== MSL10, Mechanosensitive ion channel protein 10, Arabidopsis thaliana ==

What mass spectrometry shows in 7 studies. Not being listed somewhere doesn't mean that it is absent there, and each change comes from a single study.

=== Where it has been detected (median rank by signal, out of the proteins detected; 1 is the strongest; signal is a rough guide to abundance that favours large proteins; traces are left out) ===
• embryo; #500 of 1900 (1 study)
• root; #4700 of 7800 (2 studies, 4400 to 5000)
• whole plant; #7100 of 10000 (1 study)

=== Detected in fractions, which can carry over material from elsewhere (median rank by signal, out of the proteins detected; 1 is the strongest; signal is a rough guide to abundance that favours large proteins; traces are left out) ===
• root, plasma membrane; #1300 of 4800 (1 study)

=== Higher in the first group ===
• seeds of Arabidopsis thaliana accession Cvi-0 vs seeds of Arabidopsis thaliana accession Col-0 | Cvi-0 vs Col-0, imbibed seeds, monosomal fraction | 3.4× (n=3)

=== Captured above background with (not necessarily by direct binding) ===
• streptavidin pull-downs from roots of Arabidopsis thaliana seedlings fed biotin | CASP1-TurboID vs cytosolic TurboID | quantified only in CASP1-TurboID (n=3)
• streptavidin pull-downs from roots of Arabidopsis thaliana seedlings fed biotin | CASP1-TurboID vs plasma membrane TurboID (SYP122) | 8.1× (n=3)